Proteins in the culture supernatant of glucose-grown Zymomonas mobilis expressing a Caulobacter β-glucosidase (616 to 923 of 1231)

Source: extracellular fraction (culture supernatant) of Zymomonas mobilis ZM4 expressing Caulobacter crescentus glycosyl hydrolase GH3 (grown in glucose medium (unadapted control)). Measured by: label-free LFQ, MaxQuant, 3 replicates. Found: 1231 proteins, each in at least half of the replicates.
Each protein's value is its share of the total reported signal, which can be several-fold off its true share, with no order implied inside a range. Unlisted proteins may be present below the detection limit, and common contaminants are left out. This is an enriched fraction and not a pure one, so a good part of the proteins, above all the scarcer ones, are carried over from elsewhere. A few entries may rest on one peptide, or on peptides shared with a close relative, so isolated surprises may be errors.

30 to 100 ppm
Id,Protein
accA,Acetyl-coenzyme A carboxylase carboxyl transferase subunit alpha
aroC,Chorismate synthase
coaX,Type III pantothenate kinase
cysD,Sulfate adenylyltransferase subunit 2
cysH,Phosphoadenosine 5'-phosphosulfate reductase
dapF,Diaminopimelate epimerase
dxs2/dxs1,1-deoxy-D-xylulose-5-phosphate synthase 2
engB,GTP-binding protein EngB
fmt,Methionyl-tRNA formyltransferase
glmM,Phosphoglucosamine mutase
glmU,Bifunctional protein GlmU
gmk,Guanylate kinase
gpsA,Glycerol-3-phosphate dehydrogenase [NAD(P)+]
grp,Glutamate uptake regulatory protein
hisF,Imidazole glycerol phosphate synthase subunit HisF
hisH,Imidazole glycerol phosphate synthase subunit HisH
hpnD,Presqualene diphosphate synthase
hpnE,Hydroxysqualene dehydroxylase
hslV,ATP-dependent protease subunit HslV
ihfA,Integration host factor subunit alpha
ispDF,Bifunctional enzyme IspD/IspF
ispE,4-diphosphocytidyl-2-C-methyl-D-erythritol kinase
kup,Probable potassium transport system protein Kup
lpd,Dihydrolipoyl dehydrogenase
mnmA,tRNA-specific 2-thiouridylase MnmA
mscL,Large-conductance mechanosensitive channel
murA,UDP-N-acetylglucosamine 1-carboxyvinyltransferase
murC,UDP-N-acetylmuramate--L-alanine ligase
murD,UDP-N-acetylmuramoylalanine--D-glutamate ligase
murE,"UDP-N-acetylmuramoyl-L-alanyl-D-glutamate--2,6-diaminopimelate ligase"
murG,UDP-N-acetylglucosamine--N-acetylmuramyl-(pentapeptide) pyrophosphoryl-undecaprenol N-acetylglucosamine transferase
mutS,DNA mismatch repair protein MutS
obg,GTPase Obg
phoU,Phosphate-specific transport system accessory protein PhoU homolog
plsX,Phosphate acyltransferase
prfA,Peptide chain release factor 1
pstB,Phosphate import ATP-binding protein PstB
queF,NADPH-dependent 7-cyano-7-deazaguanine reductase
recA,Protein RecA
rimM,Ribosome maturation factor RimM
rimO,Ribosomal protein uS12 methylthiotransferase RimO
rimP,Ribosome maturation factor RimP
rlmN,Dual-specificity RNA methyltransferase RlmN
rnc,Ribonuclease 3
rph,Ribonuclease PH
sacA,Sucrose-6-phosphate hydrolase
smpB,SsrA-binding protein
tgt,Queuine tRNA-ribosyltransferase
trpC,Indole-3-glycerol phosphate synthase
uvrA,UvrABC system protein A
xseB,Exodeoxyribonuclease 7 small subunit
yidC,Membrane protein insertase YidC
ZMO0004,
ZMO0017,Fmu (Sun) domain protein
ZMO0026,Sel1 domain protein repeat-containing protein
ZMO0030,Glyoxalase/bleomycin resistance protein/dioxygenase
ZMO0038,
ZMO0041,
ZMO0062,Aldo/keto reductase
ZMO0070,"Glutaredoxin, GrxB family"
ZMO0072,NHL repeat-containing protein
ZMO0075,PhoH-like protein
ZMO0078,CheW protein
ZMO0079,Response regulator receiver protein
ZMO0081,
ZMO0107,MobA-like NTP transferase domain-containing protein
ZMO0111,ABC transporter related protein
ZMO0113,aminodeoxychorismate synthase
ZMO0115,Probable branched-chain-amino-acid aminotransferase
ZMO0140,protein-tyrosine-phosphatase
ZMO0173,Cell division protein ZapA
ZMO0174,SnoaL
ZMO0188,TonB-dependent siderophore receptor
ZMO0189,L-serine dehydratase
ZMO0191,DSBA oxidoreductase
ZMO0198,
ZMO0201,Glutamine amidotransferase of anthranilate synthase
ZMO0205,NAD-dependent epimerase/dehydratase
ZMO0221,"Transcriptional regulator, CarD family"
ZMO0226,Short-chain dehydrogenase/reductase SDR
ZMO0236,Iron-sulfur cluster carrier protein
ZMO0243,Uncharacterized protein
ZMO0266,Uncharacterized protein
ZMO0287,"Efflux transporter, RND family, MFP subunit"
ZMO0298,Uncharacterized protein
ZMO0305,Stress responsive alpha-beta barrel domain protein
ZMO0311,
ZMO0312,Amidohydrolase
ZMO0322,Riboflavin biosynthesis protein
ZMO0347,
ZMO0350,ParB-like nuclease
ZMO0351,DNA helicase
ZMO0352,CDP-glycerol:poly(Glycerophosphate) glycerophosphotransferase
ZMO0353,4-diphosphocytidyl-2C-methyl-D-erythritol synthase
ZMO0355,
ZMO0356,Cell shape-determining protein MreC
ZMO0361,Transporter
ZMO0389,Constituent protein
ZMO0393,Uncharacterized protein
ZMO0394,Uncharacterized protein
ZMO0395,Uncharacterized protein
ZMO0398,Uncharacterized protein
ZMO0405,"ATP-dependent Clp protease, ATP-binding subunit clpA"
ZMO0426,SufBD protein
ZMO0432,Arginase/agmatinase/formiminoglutamase
ZMO0439,Pseudouridine synthase
ZMO0441,ATP12 ATPase
ZMO0444,Lipolytic protein G-D-S-L family
ZMO0465,
ZMO0472,RpsU-divergently transcribed protein
ZMO0478,"Two component transcriptional regulator, winged helix family"
ZMO0479,Peptidoglycan-binding LysM
ZMO0486,FAS1-like dehydratase domain-containing protein
ZMO0487,HpcH/HpaI aldolase
ZMO0488,Lipoprotein
ZMO0492,Nitrogen regulatory protein P-II
ZMO0503,Glycosyl transferase family 2
ZMO0511,Uncharacterized acyl-CoA thioester hydrolase ZMO0511
ZMO0555,YlxR domain-containing protein
ZMO0559,ATPase
ZMO0564,Polyprenyl synthetase
ZMO0570,
ZMO0575,Methyltransferase
ZMO0583,
ZMO0602,OmpA/MotB domain protein
ZMO0603,Flagellar motor protein MotA
ZMO0635,Flagellar motor switch protein FliG
ZMO0636,Flagellar assembly protein FliH
ZMO0637,Flagellum-specific ATP synthase
ZMO0654,Chitooligosaccharide deacetylase
ZMO0674,Cupin domain-containing protein
ZMO0681,CRISPR-associated helicase Cas3 family
ZMO0767,Uncharacterized protein
ZMO0773,Peptidyl-prolyl cis-trans isomerase
ZMO0776,Methyltransferase type 12
ZMO0780,"RND efflux system, outer membrane lipoprotein, NodT family"
ZMO0781,"Transcriptional regulator, LysR family"
ZMO0784,
ZMO0786,Membrane bound FAD containing D-sorbitol dehydrogenase
ZMO0788,Gluconate 2-dehydrogenase (Acceptor)
ZMO0793,Uncharacterized protein
ZMO0797,Short-chain dehydrogenase/reductase SDR
ZMO0798,"RND efflux system, outer membrane lipoprotein, NodT family"
ZMO0804,
ZMO0819,UDP-glucose 6-dehydrogenase
ZMO0821,Pyridoxal-5'-phosphate-dependent protein beta subunit
ZMO0827,
ZMO0840,Sporulation domain protein
ZMO0859,Cysteine desulfurase
ZMO0861,
ZMO0862,Nucleoid-associated protein ZMO0862
ZMO0863,
ZMO0908,Lipopolysaccharide biosynthesis protein
ZMO0911,Polysaccharide export protein
ZMO0916,Heavy metal transport/detoxification protein
ZMO0917,"2-nitropropane dioxygenase, NPD"
ZMO0937,Aromatic-amino-acid transaminase
ZMO0939,Guanine deaminase
ZMO0964,"RND efflux system, outer membrane lipoprotein, NodT family"
ZMO0965,Efflux pump membrane protein
ZMO0979,TonB-dependent receptor
ZMO1003,hydroxymethylpyrimidine kinase
ZMO1008,FAD linked oxidase domain protein
ZMO1021,Alpha/beta fold family hydrolase-like protein
ZMO1025,Anaerobic ribonucleoside-triphosphate reductase
ZMO1033,Cyclopropane-fatty-acyl-phospholipid synthase
ZMO1056,Polynucleotide adenylyltransferase region
ZMO1067,Fe-S metabolism associated SufE
ZMO1081,CobQ/CobB/MinD/ParA nucleotide binding domain-containing protein
ZMO1085,Cellulose synthase operon C domain protein
ZMO1088,
ZMO1095,MazG family protein
ZMO1100,Nucleotidyl transferase
ZMO1116,"Glutamate synthase, small subunit"
ZMO1140,Acetolactate synthase small subunit
ZMO1149,Zinc metalloprotease
ZMO1177,Regulatory protein VirG
ZMO1198,5-aminolevulinate synthase
ZMO1214,DEAD-box ATP-dependent RNA helicase RhpA
ZMO1235,"Ferric uptake regulator, Fur family"
ZMO1271,uroporphyrinogen-III C-methyltransferase
ZMO1273,Amidohydrolase 3
ZMO1277,
ZMO1284,Gluconate 2-dehydrogenase (Acceptor)
ZMO1291,Peptidase S10 serine carboxypeptidase
ZMO1294,Sugar isomerase (SIS)
ZMO1307,Fumarate hydratase class I
ZMO1320,Fmu (Sun) domain protein
ZMO1323,histidine kinase
ZMO1328,tRNA/rRNA methyltransferase (SpoU)
ZMO1331,MscS Mechanosensitive ion channel
ZMO1341,Metalloprotease
ZMO1385,Toxic anion resistance family protein
ZMO1403,Peptidase M23
ZMO1406,Alpha/beta hydrolase fold protein
ZMO1409,Inositol monophosphatase
ZMO1421,
ZMO1441,FAD dependent oxidoreductase
ZMO1489,3-deoxy-D-manno-octulosonate cytidylyltransferase
ZMO1504,Stringent starvation protein B
ZMO1511,DUF4167 domain-containing protein
ZMO1520,DUF2093 domain-containing protein
ZMO1521,Uncharacterized protein
ZMO1553,
ZMO1563,Salt-induced outer membrane protein
ZMO1568,TonB-dependent receptor
ZMO1592,Alanine racemase
ZMO1599,Hopanoid biosynthesis associated RND transporter like protein HpnN
ZMO1636,Import inner membrane translocase subunit Tim44
ZMO1646,
ZMO1654,
ZMO1656,"Transcriptional regulator, XRE family"
ZMO1680,Extensin family protein
ZMO1681,Uncharacterized transporter ZMO1681
ZMO1688,Folate-binding protein YgfZ
ZMO1689,"Dihydroorotase, multifunctional complex type"
ZMO1707,
ZMO1715,Biopolymer transport protein ExbD/TolR
ZMO1748,"Transcriptional regulator, ArsR family"
ZMO1749,VacJ family lipoprotein
ZMO1773,Aldo/keto reductase
ZMO1794,TIGR02300 family protein
ZMO1797,
ZMO1800,Phenazine biosynthesis protein PhzF family
ZMO1810,
ZMO1812,
ZMO1822,TonB-dependent siderophore receptor
ZMO1873,Glutaredoxin
ZMO1887,Isochorismatase hydrolase
ZMO1889,SAM-dependent methyltransferase-like protein
ZMO1890,Mitochondrial processing peptidase-like protein
ZMO1895,PfkB domain protein
ZMO1897,
ZMO1908,SmpA/OmlA domain protein
ZMO1924,
ZMO1925,Peptidase U32
ZMO1933,Type I restriction modification DNA specificity domain-containing protein
ZMO1957,Glycosyl transferase group 1
ZMO1959,Apolipoprotein A1/A4/E
ZMO1966,DUF4062 domain-containing protein
ZMO1992,Carboxymethylenebutenolidase
ZMO2001,Uncharacterized protein
ZMO2023,peptidoglycan lytic exotransglycosylase
ZMOp32x026,
ZMOp33x012,
ZMOp33x029,
ZMOp36x013,
ZMOp36x044,
ZMOp39x008,

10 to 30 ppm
Id,Protein name
anmK,Anhydro-N-acetylmuramic acid kinase
astB,N-succinylarginine dihydrolase
flgH,Flagellar L-ring protein
flgI,Flagellar P-ring protein
panB2,3-methyl-2-oxobutanoate hydroxymethyltransferase 2
panC,Pantothenate synthetase
psd,Phosphatidylserine decarboxylase proenzyme
rbfA,Ribosome-binding factor A
rnd,Ribonuclease D
tatA,Sec-independent protein translocase protein TatA
thiC,Phosphomethylpyrimidine synthase
trpF,N-(5'-phosphoribosyl)anthranilate isomerase
truB,tRNA pseudouridine synthase B
tsaD,tRNA N6-adenosine threonylcarbamoyltransferase
ubiE,Ubiquinone/menaquinone biosynthesis C-methyltransferase UbiE
ZMO0019,Heparinase II/III family protein
ZMO0083,Chemotaxis protein CheA
ZMO0227,
ZMO0428,FeS assembly SUF system protein
ZMO0588,Lipopolysaccharide assembly protein A domain-containing protein
ZMO0590,Colicin V production protein
ZMO0628,Glycosyl transferase family 2
ZMO0682,"CRISPR-associated protein, Csy1 family"
ZMO0708,
ZMO0752,Histidine phosphotransferase ChpT C-terminal domain-containing protein
ZMO0779,"Efflux transporter, RND family, MFP subunit"
ZMO1022,Cysteine desulfurase
ZMO1041,NUDIX hydrolase
ZMO1063,"Phage shock protein A, PspA"
ZMO1090,
ZMO1096,
ZMO1179,Uncharacterized RNA methyltransferase ZMO1179
ZMO1181,N-formylglutamate amidohydrolase
ZMO1211,Pyridine nucleotide-disulfide oxidoreductase dimerization region
ZMO1268,DNA-binding MarR family transcriptional regulator
ZMO1272,Succinylglutamic semialdehyde dehydrogenase
ZMO1286,Sorbitol dehydrogenase small subunit
ZMO1305,BMFP domain-containing protein YqiC
ZMO1315,Uncharacterized protein
ZMO1401,Exodeoxyribonuclease III Xth
ZMO1460,3-mercaptopyruvate sulfurtransferase
ZMO1529,"Efflux transporter, RND family, MFP subunit"
ZMO1543,Cobaltochelatase subunit CobT
ZMO1548,Squalene-hopene cyclase
ZMO1554,Ribosomal RNA small subunit methyltransferase E
ZMO1573,Dyp-type peroxidase family
ZMO1589,TIR protein
ZMO1603,Beta-lactamase hydrolase-like protein phosphatase-like domain-containing protein
ZMO1723,Purine nucleoside phosphorylase
ZMO1746,Methionine synthase
ZMO1805,phosphoglycolate phosphatase
ZMO1861,2-nitropropane dioxygenase NPD
ZMO1876,DUF2497 domain-containing protein
ZMO1918,
ZMO1984,Aldo/keto reductase
ZMOp32x021,
ZMOp33x023,
ZMOp36x011,
ZMOp36x012,